Title: Chlamydomonas reinhardtii stt7 knockout versus wild type under anoxia: whole-cell proteome

STT7 is the chloroplast serine/threonine kinase that phosphorylates light-harvesting complex II and drives state transitions. The stt7-17 mutant was made by CRISPR-Cas9 editing of STT7 in strain CC-125, with a co-transformed hygromycin-resistance cassette. Mutant and wild-type cells were grown in TAP medium and placed in anoxic State 2 conditions for 30 minutes before harvest.

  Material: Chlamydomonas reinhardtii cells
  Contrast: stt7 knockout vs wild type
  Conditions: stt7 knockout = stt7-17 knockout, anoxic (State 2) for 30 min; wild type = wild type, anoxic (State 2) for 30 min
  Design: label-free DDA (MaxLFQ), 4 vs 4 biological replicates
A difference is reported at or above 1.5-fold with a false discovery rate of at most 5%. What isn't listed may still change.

Of 3546 proteins compared, 15 were higher and 22 lower in “stt7 knockout” than in “wild type”.

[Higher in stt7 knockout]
gene name,protein,fold,same direction in,q
CHLRE_02g091900v5,FAP301 Flagellar Associated Protein 301 aka Cre02.g091900_4532.1,30×,2/2,0.02
CHLRE_07g325755v5,__unknown protein__ aka Cre07.g325755_4532.1,8.3×,4/4,0.002
CHLRE_01g009350v5,AIH2 Agmatine iminohydrolase aka Cre01.g009350_4532.2 aka Cre01.g009350_4532.4,6.9×,4/4,0.04
CHLRE_01g048150v5,HLA8 Transcriptional co-activator/nuclease induced by high light aka Cre01.g048150_4532.1,2.1×,4/4,0.02
CHLRE_17g718950v5,RCA2 RuBisCO activase-like protein aka Cre17.g718950_4532.2,2×,4/4,0.04
CHLRE_07g332150v5,__unknown protein__ aka LYRM7 aka Cre07.g332150_4532.1,1.9×,4/4,0.02
CHLRE_17g726850v5,Similar to Sjogren Syndrome Antigen A2 aka Cre17.g726850_4532.1,1.8×,4/4,0.02
CHLRE_06g282800v5,ICL1 Isocitrate lyase aka Cre06.g282800_4532.1 aka Cre06.g282800_4532.2 aka Cre06.g282800_4532.3,1.7×,4/4,0.01
CHLRE_13g562750v5,CGLD38 Conserved in the Green Lineage and Diatoms aka Cre13.g562750_4532.1,1.7×,4/4,0.02
CHLRE_01g032650v5,TAL1 Transaldolase aka Cre01.g032650_4532.1 aka Cre01.g032650_4532.2,1.6×,4/4,0.02
CHLRE_17g722650v5,__unknown protein__ aka Cre17.g722650_4532.1,1.6×,4/4,0.02
ppa2,Soluble inorganic pyrophosphatase 2,1.5×,4/4,0.03
Cre01.g800000_4532.1,__unknown protein__,1.5×,4/4,0.04

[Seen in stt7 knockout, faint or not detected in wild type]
gene,protein,replicates detected
CHLRE_12g492650v5,FAS2 Fasciclin-like protein aka Cre12.g492650_4532.1,4/4
CHLRE_13g589450v5,__unknown protein__,4/4

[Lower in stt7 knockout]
symbol,protein,fold,same direction in,q
CHLRE_16g677250v5,TEH5 Thioesterase-like protein aka Cre16.g677250_4532.1,20×,3/3,0.03
CHLRE_09g403293v5,5-Formyltetrahydrofolate cycloligase,3.6×,4/4,0.05
CHLRE_16g668350v5,__unknown protein__ aka Cre16.g668350_4532.1,2.8×,4/4,0.04
CHLRE_02g142650v5,__unknown protein__,2.5×,4/4,0.03
CHLRE_13g584200v5,__unknown protein__ aka Cre13.g584200_4532.1 aka Cre13.g584200_4532.3 aka Cre13.g584200_4532.2,2.3×,4/4,0.04
CHLRE_07g334350v5,__unknown protein__ aka Cre07.g334350_4532.1,2.2×,3/3,0.04
CHLRE_05g232600v5,__unknown protein__,2.1×,4/4,0.03
CHLRE_12g494000v5,"CGL82 Conserved, expressed protein with meprin and TRAF homology domain aka Cre12.g494000_4532.1 aka Cre12.g494000_4532.2",2×,4/4,0.04
CHLRE_09g393506v5,HCP3 Hybrid-cluster protein aka Cre09.g393506_4532.1,1.9×,4/4,0.03
Cre09.g399030.t1.1,4-hydroxyphenylpyruvate dioxygenase aka Cre09.g399030_4532.1,1.9×,4/4,0.02
CHLRE_02g083550v5,__unknown protein__ aka Cre02.g083550_4532.1,1.8×,4/4,0.03
CHLRE_01g016150v5,__unknown protein__,1.8×,4/4,0.05
CHLRE_01g051100v5,__unknown protein__ aka Cre01.g051100_4532.1,1.6×,4/4,0.03
CHLRE_08g377150v5,__unknown protein__ aka Cre08.g377150_4532.1,1.6×,4/4,0.03
CHLRE_09g395250v5,FAP36 Flagellar Associated Protein 36,1.6×,4/4,0.02
CHLRE_04g218150v5,Phosphoprotein phosphatase 2C-related aka PPH1 aka Cre04.g218150_4532.4 aka Cre04.g218150_4532.5 aka Cre04.g218150_4532.2,1.6×,4/4,0.02
CHLRE_16g682725v5,GST2 Glutathione S-transferase aka GSTS2 aka Cre16.g682725_4532.1,1.5×,4/4,0.007
CHLRE_09g407600v5,Conserved TenA familiy member aka Cre09.g407600_4532.1,1.5×,4/4,0.02

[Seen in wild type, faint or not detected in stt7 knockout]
gene,name,replicates detected
STT7,"Serine/threonine-protein kinase stt7, chloroplastic",4/4
CHLRE_05g238687v5,PHC35 Pherophorin-chlamydomonas homolog 35,4/4
CHLRE_03g143847v5,__unknown protein__ aka Cre03.g143847_4532.1,4/4
CHLRE_09g397512v5,__unknown protein__ aka HSPBP1 aka Cre09.g397512_4532.1,4/4

STT7 itself was not detected in the knockout, which confirms the lesion at the protein level. Most other differences are modest. The knockout is a single edited line, so the few large shifts, such as FAP301 up and the thioesterase-like TEH5 down, may reflect line-specific differences rather than loss of the kinase.